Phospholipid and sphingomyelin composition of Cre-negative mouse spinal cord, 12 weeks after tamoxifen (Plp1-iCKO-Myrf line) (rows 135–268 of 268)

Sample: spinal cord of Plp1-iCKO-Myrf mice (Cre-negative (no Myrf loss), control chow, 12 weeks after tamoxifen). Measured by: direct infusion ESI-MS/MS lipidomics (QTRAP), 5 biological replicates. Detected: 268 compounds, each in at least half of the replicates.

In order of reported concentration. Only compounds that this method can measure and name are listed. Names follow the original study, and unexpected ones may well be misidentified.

Rank	Metabolite
135	PS 42:7
136	PS 40:5
137	PI 40:4
138	PE 34:0
139	PE 42:2
140	PE 42:9
141	PE 42:5
142	PC 42:10
143	PC O-38:3
144	SM 18:1;O2/18:1
145	DSM 24:0
146	LPC 22:6
147	PI 40:5
148	PA 32:0
149	PI 40:7
150	PC O-40:6
151	PI 38:2
152	PS 42:9
153	PS 36:3
154	PS 34:0
155	PE 42:6
156	PS 42:6
157	PE O-36:0
158	PC O-38:5
159	PS O-38:2
160	PC O-38:4
161	LPE 20:4
162	PA 36:4
163	PC O-38:0
164	PE O-34:3
165	PC O-36:4
166	PE 42:4
167	PC 44:8
168	PS 36:4
169	PS 44:11
170	PI 38:1
171	PC 42:5
172	PC 42:3
173	PC 36:5
174	PS O-38:6
175	PS 42:5
176	PC 42:4
177	PC O-40:5
178	PS 34:2
179	PC 40:3
180	PA 38:5
181	PS O-34:1
182	LPC 20:1
183	PS O-36:2
184	LPE 20:0
185	PC O-40:3
186	PS 38:6
187	PE 32:0
188	PE O-32:1
189	PC O-36:0
190	PC O-36:5
191	PC 44:4
192	PA 34:2
193	PS 44:9
194	PS O-40:2
195	PC 44:5
196	PC 44:9
197	PA 38:3
198	PE O-34:0
199	PS 44:7
200	PS 42:10
201	PI 36:3
202	LPC 20:0
203	PI 40:2
204	PC 44:10
205	PC 34:3
206	PS 44:2
207	PC O-40:4
208	PE 34:3
209	PA 36:3
210	PC 44:3
211	PE 44:9
212	PI 34:2
213	PS O-40:4
214	LPC 20:4
215	PS 44:8
216	PC 42:6
217	PE 44:7
218	PE 36:6
219	PC 36:6
220	PA 32:1
221	PI 40:8
222	PC 44:11
223	PE O-32:2
224	PA 40:7
225	PS 38:0
226	PC O-32:2
227	PA 40:5
228	LPE 20:2
229	DSM 16:0
230	PS O-38:4
231	PC 44:7
232	PA 40:6
233	PC 42:11
234	PC O-34:3
235	PA 38:6
236	SM with a 16:1 acyl chain
237	PE 42:3
238	PC 32:2
239	PI 36:5
240	PE 44:5
241	PS 38:7
242	LPE 18:2
243	PS O-40:3
244	PC 30:1
245	PI 40:1
246	PE 44:8
247	PC 28:1
248	PS O-38:3
249	PC 34:4
250	LPE 20:3
251	PS 42:11
252	LPC 16:1
253	PC 44:6
254	PI 36:6
255	PS 44:3
256	PS 32:1
257	PE 44:4
258	PS 44:5
259	PE-Cer 18:0
260	PS 44:4
261	LPC 18:2
262	PS O-40:5
263	PS 44:6
264	PE 44:2
265	PI 40:3
266	LPC 20:2
267	PE 32:2
268	PS O-36:0